# Felis catus BAG6 – Large proline-rich protein BAG6

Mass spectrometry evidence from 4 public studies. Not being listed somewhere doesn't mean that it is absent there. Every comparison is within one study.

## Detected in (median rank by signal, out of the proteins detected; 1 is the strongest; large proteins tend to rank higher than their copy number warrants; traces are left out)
• blood serum	#530 of 1600 (1 study)
• brain	#840 of 1300 (1 study)
• oocytes	#1800 of 3200 (1 study)
• renal cortex	#1800 of 2600 (1 study)